Title: Metabolites in serum of vehicle-treated mice measured by positive-mode LC-MS

Serum was collected from mice given vehicle by oral gavage. They served as controls in a study of pharmacologic prolyl-hydroxylase (PHD) inhibition. After clotting, small molecules were extracted from the serum and measured by liquid chromatography–mass spectrometry with positive ionisation.

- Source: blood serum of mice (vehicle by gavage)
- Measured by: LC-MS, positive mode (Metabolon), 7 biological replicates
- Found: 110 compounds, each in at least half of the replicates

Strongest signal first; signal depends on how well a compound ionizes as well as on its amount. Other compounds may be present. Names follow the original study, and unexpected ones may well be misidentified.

rank	molecule	found_in
1	Tryptophan	7/7
2	Leucine	7/7
3	Phenylalanine	7/7
4	Valine	7/7
5	Isoleucine	7/7
6	LPC 18:0	7/7
7	Tyrosine	7/7
8	LPC 16:0	7/7
9	LPC 18:2	7/7
10	CAR 2:0	7/7
11	Methionine	7/7
12	LPC 22:6 (tentative)	7/7
13	LPC 18:1	7/7
14	Creatine	7/7
15	Glutathione disulfide	7/7
16	LPC 20:4 (tentative)	7/7
17	Proline	7/7
18	Carnitine	7/7
19	LPC 16:0 (tentative)	7/7
20	Serotonin	7/7
21	Glutamine	7/7
22	Cysteine-glutathione disulfide	7/7
23	Betaine	7/7
24	Choline	7/7
25	LPC 18:2 (tentative)	7/7
26	Stachydrine	7/7
27	CAR 3:0	7/7
28	CAR 4:0	7/7
29	LPC 18:0 (tentative)	7/7
30	LPC 20:3 (tentative)	7/7
31	Pipecolic acid	7/7
32	LPC 16:1 (tentative)	7/7
33	3-Dehydrocarnitine (tentative)	7/7
34	N-Acetylornithine	7/7
35	Citrulline	7/7
36	LPE 22:6 (tentative)	7/7
37	gamma-Glutamylleucine	7/7
38	Corticosterone	7/7
39	Nicotinamide	7/7
40	CAR 16:0	7/7
41	Pro-Hyp-Pro	7/7
42	Arginine	7/7
43	Homostachydrine (tentative)	7/7
44	Ergothioneine	7/7
45	Threonine	7/7
46	Glycerophosphocholine	7/7
47	LPC 18:1 (tentative)	7/7
48	ADMA or SDMA	7/7
49	gamma-Glutamylglutamine	7/7
50	gamma-Glutamylphenylalanine	7/7
51	Cytidine	7/7
52	LPC 17:0	7/7
53	Isobutyrylcarnitine	7/7
54	gamma-Glutamyltyrosine	7/7
55	3-Ureidopropionic acid	7/7
56	gamma-Glutamylalanine	7/7
57	gamma-Glutamylvaline	7/7
58	2-Aminoadipic acid	7/7
59	Taurine	7/7
60	CAR 6:0	7/7
61	Spermidine	7/7
62	Sphingosine	7/7
63	Isovalerylcarnitine	7/7
64	Kynurenine	7/7
65	Deoxycarnitine	7/7
66	LPC 14:0	7/7
67	LPC 20:0	7/7
68	Trigonelline	7/7
69	Urocanic acid	7/7
70	LPC 20:2 (tentative)	5/7
71	gamma-Glutamylisoleucine (tentative)	7/7
72	Isovalerylglycine	7/7
73	2-Methylbutyroylcarnitine	7/7
74	CAR 8:0	7/7
75	Butyrylglycine	7/7
76	Creatinine	7/7
77	gamma-Glutamylmethionine	7/7
78	Biliverdin	7/7
79	Ophthalmic acid	7/7
80	gamma-Glutamylthreonine (tentative)	7/7
81	Homocitrulline	7/7
82	Xanthosine	7/7
83	gamma-Glutamyltryptophan	7/7
84	Glycylvaline	7/7
85	Sphinganine	6/7
86	Deoxycytidine	7/7
87	Valerylglycine	7/7
88	1-Methyladenosine	7/7
89	gamma-Glutamylglutamic acid	7/7
90	N-Acetyl-beta-alanine	7/7
91	Levulinic acid	7/7
92	C-Glycosyltryptophan (tentative)	7/7
93	Riboflavin	7/7
94	CAR 5:0	7/7
95	Indoleacetic acid	7/7
96	Methylglutarylcarnitine	7/7
97	Succinylcarnitine	7/7
98	N-Acetylaspartylglutamic acid	6/7
99	Glutarylcarnitine	7/7
100	Tiglylglycine	5/7
101	4-Guanidinobutanoic acid	5/7
102	LPC 15:0 (tentative)	5/7
103	5'-Methylthioadenosine	7/7
104	N6-Carbamoylthreonyladenosine	7/7
105	Imidazolepropionic acid	7/7
106	S-Adenosylhomocysteine	7/7
107	4-Acetamidobutanoic acid	7/7
108	1-Methylguanosine	6/7
109	N4-Acetylcytidine	5/7
110	Adenosine	5/7

Aromatic and branched-chain amino acids head the list, followed by lysophosphatidylcholines and acylcarnitines. Glutathione disulfide ranks high, which may point to some release from red blood cells during clotting or handling. Corticosterone, the main glucocorticoid in mice, is also detected.